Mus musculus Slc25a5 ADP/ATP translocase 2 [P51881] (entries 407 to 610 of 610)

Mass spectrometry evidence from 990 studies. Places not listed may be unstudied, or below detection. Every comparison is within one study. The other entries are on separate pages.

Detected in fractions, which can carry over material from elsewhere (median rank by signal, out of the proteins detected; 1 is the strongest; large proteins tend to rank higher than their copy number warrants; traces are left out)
* brain microvessels, microvascular fragments  #90 of 9100 (1 study)
* pancreas, extracellular matrix-enriched fraction  #33 of 1200 (1 study)
* cerebellum, synaptic membranes  #53 of 3000 (1 study)
* splenic dendritic cells, plasma membrane  #37 of 1400 (1 study)
* hippocampus, synaptosomes  #64 of 3900 (6 studies, 9 to 200)
* hippocampus, autophagic vesicles  #44 of 1800 (1 study)
* heart, membranes  #64 of 3800 (2 studies, 9 to 120)
* inferior colliculus, synaptosome-enriched P2 fraction  #73 of 4700 (1 study)
* cerebral cortex, synaptosomes  #75 of 4800 (3 studies, 17 to 150)
* 4T1 cells, big extracellular vesicles  #27 of 620 (1 study)
* embryonic stem cells, mitotic chromosomes  #67 of 3100 (1 study)
* liver, cytoplasm  #98 of 6600 (1 study)
* heart, decellularized extracellular matrix  #64 of 2600 (1 study)
* stem cells, chromatin  #84 of 4300 (1 study)
* kidney, nuclear extract  #120 of 7200 (1 study)
* hippocampus, synaptic membranes  #85 of 2900 (1 study)
* synaptosomes  #80 of 2300 (2 studies, 79 to 80)
* kidney, mitochondria  #58 of 1100 (2 studies, 22 to 94)
* heart left ventricle, soluble fraction  #110 of 3800 (1 study)
* liver, nuclear extract  #150 of 6500 (1 study)
* brain, mitochondria  #94 of 2400 (3 studies, 21 to 150)
* brown adipose tissue, mitochondria  #66 of 1100 (7 studies, 26 to 190)
* adipocytes, extracellular vesicles  #84 of 1800 (1 study)
* RAW264.7 cells, phagosomes  #110 of 2800 (1 study)
* forebrain, integral membranes  #99 of 1900 (1 study)
* C2C12 cells, cytoplasm  #190 of 6900 (1 study)
* lung, nuclear extract  #200 of 7400 (1 study)
* neocortex, polysomes  #100 of 2000 (1 study)
* brain, mitochondrial-derived vesicles  #43 of 330 (1 study)
* gonadal white adipocytes, culture medium  #200 of 6900 (1 study)
* heart, integral membranes  #81 of 1100 (1 study)
* embryonic stem cells, ribosome-associated proteins  #67 of 730 (1 study)
* J774 macrophages, light membranes  #140 of 3100 (1 study)
* brain, myelin  #64 of 640 (5 studies, 46 to 160)
* embryonic stem cells, cytosol  #150 of 3300 (1 study)
* striatum, extracellular vesicles  #73 of 790 (1 study)
* kidney tubular epithelial cells, mitochondria  #99 of 1400 (1 study)
* brain, synaptoneurosomes  #180 of 4300 (1 study)
* hippocampus, plaque penumbra 2  #61 of 440 (1 study)
* heart, mitochondria  #87 of 890 (15 studies, middle half 45 to 120)
* brain, amyloid plaques  #73 of 610 (1 study)
* retina outer nuclear layer, outer nuclear layer  #170 of 3200 (1 study)
* brain, synaptosomes  #140 of 1800 (1 study)
* embryonic fibroblasts, chromatin gradient fraction 2  #140 of 1900 (1 study)
* embryonic fibroblasts, chromatin gradient fraction 3  #100 of 990 (1 study)
* cerebellar neurons, axons  #110 of 1100 (1 study)
* striatum, crude synaptosomes  #98 of 830 (1 study)
* hippocampus, plaque penumbra 1  #65 of 360 (1 study)
* cerebral cortex, synaptic membranes  #120 of 1100 (1 study)
* T-cell blasts, T-cell immunological synaptosomes  #200 of 3300 (1 study)
* testis, extracellular vesicles  #79 of 500 (1 study)
* bone marrow-derived dendritic cells, phagosomes  #170 of 2300 (1 study)
* T-cell blasts, exosomes  #200 of 3100 (1 study)
* embryonic stem cells, nuclear extract  #200 of 3200 (2 studies, 120 to 290)
* cerebral cortex, cytosol  #330 of 8200 (1 study)
* skeletal muscle, soluble fraction  #200 of 3100 (1 study)
* embryonic fibroblasts, cell surface  #120 of 970 (2 studies, 72 to 160)
* macrophages, ribosomes  #140 of 1400 (1 study)
* cortical neurons, axons  #130 of 1100 (1 study)
* Neuro-2a cells, soluble fraction  #140 of 1300 (1 study)
* bone marrow-derived macrophages, phagosomes  #190 of 2100 (1 study)
* embryonic stem cells, nucleus  #320 of 5400 (2 studies, 78 to 560)
* embryonic fibroblasts, chromatin gradient fraction 4  #190 of 1900 (1 study)
* embryonic fibroblasts, membranes  #260 of 3700 (1 study)
* tail tendon, soluble fraction  #220 of 2600 (1 study)
* cortical neuron soma, soma  #330 of 5800 (1 study)
* iKras PDAC cells, OOPS organic phase  #240 of 2600 (1 study)
* small intestinal epithelial cells, cytosol  #330 of 4900 (1 study)
* pluripotent stem cells, chromatin  #360 of 5600 (1 study)
* brain, extracellular vesicles  #170 of 1300 (3 studies, 150 to 240)
* embryonic stem cells, chromatin  #300 of 3500 (2 studies, 82 to 530)
* cerebral cortex, synaptoneurosomes  #420 of 5500 (2 studies, 87 to 760)
* M1 myeloid leukemia cells, cell surface  #160 of 800 (1 study)
* dental epithelium, cytoplasm  #160 of 790 (1 study)
* pancreas, soluble fraction  #370 of 4000 (1 study)
* forebrain excitatory neurons, nucleus  #280 of 2100 (1 study)
* tail tendon, high salt/SDS extract  #210 of 1100 (1 study)
* cortical neuron neurites, neurites  #410 of 4500 (1 study)
* neocortex, 80S ribosomes  #300 of 2200 (1 study)
* blood plasma, extracellular vesicles  #170 of 670 (1 study)
* RAW264.7 cells, extracellular vesicles  #210 of 930 (1 study)
* brain, peptide fraction (molecular weight cut-off filtrate)  #180 of 680 (1 study)
* prostate dorsolateral lobe, extracellular matrix  #240 of 1200 (1 study)
* embryonic stem cells, acid-extracted histones  #240 of 1200 (1 study)
* B16-F10 cells, extracellular vesicles  #280 of 1500 (1 study)
* sciatic nerve, myelin  #240 of 1000 (1 study)
* mesothelial cells, cytosol  #400 of 2600 (1 study)
* epiblast stem cells, chromatin  #500 of 4000 (1 study)
* hippocampus, FACS-sorted mossy fiber synaptosomes  #400 of 2400 (1 study)
* testis, 80S ribosomes  #300 of 1400 (1 study)
* bone marrow-derived macrophages, extracellular vesicles  #230 of 830 (1 study)
* E0771 LM2 cells, plasma membrane  #500 of 3300 (1 study)
* primary myoblasts, cytoplasm  #550 of 3800 (1 study)
* cortical neurons, membranes  #420 of 1900 (1 study)
* dental epithelium, nucleus  #460 of 2000 (1 study)
* early differentiated embryonic stem cells, chromatin  #660 of 4200 (1 study)
* lung, soluble fraction  #470 of 1900 (1 study)
* lung, insoluble fraction  #480 of 2000 (1 study)
* brain, nucleus  #660 of 3100 (1 study)
* brain endothelial cells, extracellular vesicles  #890 of 4900 (1 study)
* liver, nucleus  #740 of 2800 (1 study)
* bone marrow, cytoplasm  #1300 of 7300 (1 study)
* gastrocnemius muscle, soluble fraction  #1100 of 4300 (1 study)
* MH-S cells, extracellular vesicles  #1100 of 4300 (1 study)

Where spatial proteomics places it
* mitochondrion  cortical neurons, liver, E14TG2a cells, RAW264.7 cells

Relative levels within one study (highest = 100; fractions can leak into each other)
* kidney mitochondria 100, liver mitochondria 50, brown adipose tissue mitochondria 34, heart mitochondria 26
* right ventricle 100, left ventricle 67, left atrium 41, right atrium 41
* kidney 100, liver 45, brain 39
* kidney 100, lung 28, spleen 14, thymus 13
* blastocyst 100, 8-cell embryo 67, morula 66, late 2-cell embryo 54, down to late 1-cell embryo 44
* tendon 100, muscle-tendon junction 64, skeletal muscle 30
* kidney 100, brain 77, liver 51
* heart 100, stomach 96, brain 85, large intestine 64, down to skeletal muscle 13
* dorsal spinal cord 100, paw skin 43, dorsal root ganglion 30, sciatic nerve 18
* retina 100, cone photoreceptors 85, rod photoreceptors 49
* fractions of 4T1 cells: motile vesicles 100, blebbisomes 97, 2800 g pellet 78, large extracellular vesicles 15, down to small extracellular vesicles 1

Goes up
* angiotensin II infusion vs saline — aorta segments of adult male Apoe-/- mice — 1.6-fold (n=48)
* angiotensin II infusion vs saline — aorta segments of adult male Ldlr-/- mice — 2.3-fold (n=48)
* blastocyst vs full-grown oocyte — blastocysts from C57BL/6J female x PWK/PhJ male mice, cultured in vitro from 8-cell embryos vs full-grown oocytes of C57BL/6J female mice — 2.3-fold (n=2)
* Compound 27 Elovl1 inhibitor (7 days) vs vehicle — membrane fraction of bone marrow cells from INR leukemic mice co-cultured with bone marrow endothelial cells — 1.6-fold (n=3)
* 4 weeks vs 1 week of age — brain of C57BL/6J mice — 2.4-fold (n=9)
* Cstb knockout vs wild type — cerebellar synaptosomes of postnatal day 14 mice — 2.2-fold (n=5)
* CYLD-deficient vs wild-type, day 3 of reprogramming — mouse embryonic fibroblasts and early iPSC colonies during reprogramming with Yamanaka factors — 1.8-fold (n=3)
* CYLD-deficient vs wild-type, day 4 of reprogramming — mouse embryonic fibroblasts and early iPSC colonies during reprogramming with Yamanaka factors — 1.6-fold (n=3)
* COX10 knockout vs wild type — gastrocnemius muscle of adult male mice — 3-fold (n=3)
* Ssbp1 knockout vs control — ultrapure mitochondria isolated from hearts of 17-week-old mice — 2.3-fold (n=5)
* Tfam knockout vs control — Percoll-purified mitochondria from hearts of mice — 1.8-fold (n=2)
* Mterf4 knockout vs control — Percoll-purified mitochondria from hearts of mice — 1.6-fold (n=4)
* Twnk knockout vs control — Percoll-purified mitochondria from hearts of mice — 1.7-fold (n=3)
* cardiomyocyte Rhot1/2 knockout vs control, at 4 weeks of age — left ventricular heart tissue of mice with cardiomyocyte-selective Rhot1/2 deletion or controls — 1.4-fold (n=6)
* hypoxia (10% O2) 48 h vs normoxia — mouse HL-1 cardiomyocyte cells — 1.6-fold (n=3)
* 4 weeks vs 1 week of age — kidney of C57BL/6J mice — 2.9-fold (n=10)
* DEN-induced tumor vs saline-treated liver — mitochondria isolated from liver of adult C3H/HeJ mice — 2.3-fold (n=8)
* IMT vs vehicle, both on a chow diet — ultrapure mitochondria isolated from liver of adult male C57BL/6N mice on a chow diet — 1.6-fold (n=3)
* hepatocyte Tsc1 knockout vs wild type — livers of adult female mice after 24 h fasting — 1.3-fold (n=4)
* liver-specific Lonp1 knockout vs wild type — liver of mice — 1.6-fold (n=3)
* IgE, IL-4 and IL-33 vs untreated — cultured primary mouse mast cells — 1.6-fold (n=4)
* osmotic stress (sucrose 450 mosm/L, 24 h) vs control medium, both mock transfected — mouse embryonic fibroblast (MEF) cells — 1.6-fold (n=5)
* osmotic stress (sucrose 450 mosm/L, 24 h) vs control medium, both Bpgm knockdown — mouse embryonic fibroblast (MEF) cells — 1.7-fold (n=5)
* 24 h 2D culture of primary hepatocytes vs whole liver — primary hepatocytes isolated from liver of adult male C57BL/6NTac mice and 2D-cultured vs liver of adult male C57BL/6NTac mice — 2.9-fold (n=8)
* voluntary wheel running vs sedentary, female mice at ZT16 — quadriceps muscle of young mice — 1.8-fold (n=3)
* LPS (24 h) vs untreated — mouse RAW 264.7 macrophage cells — 1.5-fold (n=3)
* round spermatids vs late diplotene spermatocytes — sorted male germ cells from mouse testis — 1.7-fold (n=3)
* old vs young mice, both on ad libitum diet — skeletal muscle of mice — 1.6-fold (n=3)
* homozygous R349P desmin knock-in vs wild type, type I fibers — laser-microdissected type I fibers of soleus and tibialis anterior muscle from mice — 2.6-fold (n=3)
* homozygous R349P desmin knock-in vs wild type, type IIa fibers — laser-microdissected type IIa fibers of soleus and tibialis anterior muscle from mice — 2.5-fold (n=3)
* early diplotene vs late pachytene spermatocytes — sorted male germ cells from mouse testis — 1.8-fold (n=3)
* cold (5 °C) vs thermoneutral (30 °C), 3 weeks — subcutaneous white adipose tissue of male C57BL/6J mice — 2.2-fold (n=5)
* human aromatase overexpression (AROM+) vs wild type — testis of 11-month-old male mice — 1.7-fold (n=3)
* Mov10l1 conditional knockout vs littermate control — testes of adult mice — 1.7-fold (n=5)
* NHWD870 (4 mg/kg, 3 weeks) vs untreated — testis of six-week-old male C57 mice — 1.3-fold (n=3)
* exercise training vs sedentary — triceps muscle of mice — 1.6-fold (n=5)

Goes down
* low-quality vs standard-quality feeder layer, medium at 6 h — conditioned medium of lethally irradiated mouse 3T3-J2 fibroblast feeder cells — 5.9-fold (n=3)
* Lactobacillus reuteri lysate vs untreated, day 8 of differentiation — 3T3-L1 adipocytes differentiated in culture — 1.8-fold (n=4)
* Cct8 knockout vs wild type, resting — naive CD4 T cells sorted from lymph nodes of mice — 1.6-fold (n=3)
* wild-type C. rodentium-attached cells (6 dpi) vs uninfected — EpCAM+ colonic epithelial cells sorted from distal colon of C57BL/6 mice — 1.6-fold (n=3)
* CRM12 C. rodentium-attached cells (6 dpi) vs uninfected — EpCAM+ colonic epithelial cells sorted from distal colon of C57BL/6 mice — 1.6-fold (n=3)
* Usp30 knockout vs wild type, IL-2 maintained — in vitro activated cytotoxic T lymphocytes from mouse, maintained in IL-2 — 3.8-fold (n=4)
* Usp30 knockout vs wild type, both restimulated with anti-CD3 for 4.5 h — in vitro activated cytotoxic T lymphocytes from mouse, maintained in IL-2 — 3.3-fold (n=4)
* Usp30 knockout vs wild type, both restimulated with anti-CD3 for 4.5 h plus cycloheximide — in vitro activated cytotoxic T lymphocytes from mouse, maintained in IL-2 — 4-fold (n=4)
* XO vs XX wild type — female 1.8 XX mouse embryonic stem cells — 2.2-fold (n=6)
* RAPIDASH eluate vs sucrose cushion pellet — ribosome-associated proteins enriched by RAPIDASH from mouse E14 embryonic stem cells vs ribosome-containing sucrose cushion pellet from mouse E14 embryonic stem cells — 1.8-fold (n=3)
* Rbm20 P635L knock-in vs wild type — NP-40 soluble fraction of left ventricles of 14-17 week old mice — 1.6-fold (n=6)
* Rbm20 R636Q knock-in vs wild type — NP-40 soluble fraction of left ventricles of 14-17 week old mice — 1.7-fold (n=6)
* extracellular Kdo2-lipid A (1 ng/mL, 24 h) vs untreated — immortalized bone-marrow-derived macrophages from mice — 1.7-fold (n=3)
* Pam3CSK4 priming then transfected lipid IVa vs untreated — immortalized bone-marrow-derived macrophages from mice — 1.6-fold (n=3)
* unilateral ureteral obstruction vs sham operation — kidney of adult mice — 3.1-fold (n=5)
* postnatal day 30 vs postnatal day 1, wild type — whole lenses of postnatal day 30 C57BL/6J mice vs whole lenses of postnatal day 1 C57BL/6J mice — 1.6-fold (n=3)
* Ndufs4 knockout vs non-targeting control — allograft tumors of mouse melanoma cells grown in C57BL/6 mice — 1.3-fold (n=4)
* obese-mouse adipocyte EVs (ultracentrifugation) vs vehicle — SILAC heavy-labelled mouse MIN6 insulinoma cells — 1.6-fold (n=4)
* 4F mini-oocytes (day 21) vs in vivo fully grown oocytes — oocyte-like cells (mini-oocytes) induced in culture from mouse embryonic stem cells vs fully grown oocytes collected from ovaries of mice — 7.4-fold (n=3)
* 8F mini-oocytes (day 21) vs in vivo fully grown oocytes — oocyte-like cells (mini-oocytes) induced in culture from mouse embryonic stem cells vs fully grown oocytes collected from ovaries of mice — 3.9-fold (n=3)
* P0 vs E17 — neocortex lysate of CD-1 mice — 1.6-fold (n=3)
* valinomycin vs vehicle — mouse NIH-3T3 fibroblasts — 1.9-fold (n=3)
* rd10 retinal degeneration vs wild type, both dark-reared — retina of dark-reared C57BL/6J mice at about postnatal day 37 — 1.6-fold (n=4)

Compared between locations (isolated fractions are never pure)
* big EVs vs small EVs — Mus musculus 4T1 cells — quantified only in big EVs (n=3)
* MoVes vs small EVs — extracellular vesicles from mouse 4T1 breast cancer cells — 190-fold higher (n=3)
* MoVes vs large EVs — extracellular vesicles from mouse 4T1 breast cancer cells — 5.8-fold higher (n=3)
* brain capillary fraction vs whole brain lysate — Mus musculus — 1.8-fold higher (n=4)
* GFP-positive interneurons vs GFP-negative cells, both sham — Mus musculus — 2.1-fold lower (n=6)
* dorsal spinal cord vs dorsal root ganglia — Mus musculus — 3.3-fold higher (n=6)
* heart vs skeletal muscle mitochondria, fed — Mus musculus mitochondria — 25-fold higher (n=5)
* kidney vs liver — Mus musculus mitochondria — 2.1-fold higher (n=5)
* kidney vs brain — Mus musculus — 2.5-fold higher (n=2)
* abscess vs cortex, 4 days post infection — Mus musculus — 4.1-fold lower (n=3)
* left atrium vs left ventricle — heart tissue of mice — 1.6-fold lower (n=3)
* liver vs heart — Mus musculus mitochondria — 1.8-fold higher (n=5)
* liver vs brain — Mus musculus — 1.5-fold lower (n=2)
* lung vs kidney — Mus musculus — 4.1-fold lower (n=3)
* lung vs liver — Mus musculus membranes — 2.3-fold lower (n=3)
* lung vs liver, ZT7 — Mus musculus nuclear extract — 3.3-fold lower (n=3)
* mesangial cells vs endothelial cells — Mus musculus — 1.8-fold higher (n=5)
* nucleus vs cytosol — mouse neural stem cells — 1.6-fold higher (n=4)
* outer nuclear layer vs photoreceptor segments, in control mice — Mus musculus — 8.3-fold lower (n=6)
* right atrium vs right ventricle — heart tissue of mice — 2.2-fold lower (n=3)
* epithelial cell-enriched fraction vs whole jejunum tissue — Mus musculus — 2.5-fold higher (n=9)
* TIS vs parental cell lysate — Mus musculus T-cell blasts — 2.3-fold lower (n=3)
* exosomes vs parental cell lysate — Mus musculus T-cell blasts — 4-fold lower (n=3)
* telencephalon vs cerebellum — Mus musculus — 1.4-fold lower (n=4)
* tendon vs central muscle — soleus muscle of mice, dissected into parts — 3.4-fold higher (n=4)

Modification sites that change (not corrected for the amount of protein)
* S42 phosphorylation (P51881): EPO vs untreated, wild-type JAK2 — mouse Ba/F3 pro-B cells expressing JAK2 — quantified only in WT EPO (n=4)
* Y112 phosphotyrosine (P51881): Fgfr2 lacking exon 18 vs full-length Fgfr2 — mouse NMuMG mammary epithelial cells stably expressing the indicated construct — 1.9-fold lower (n=3)
* Y165 phosphotyrosine (P51881): Fgfr2 lacking exon 18 vs full-length Fgfr2 — mouse NMuMG mammary epithelial cells stably expressing the indicated construct — 1.6-fold higher (n=3)
* Y95 phosphotyrosine (P51881): Fgfr2 lacking exon 18 vs full-length Fgfr2 — mouse NMuMG mammary epithelial cells stably expressing the indicated construct — 1.5-fold lower (n=3)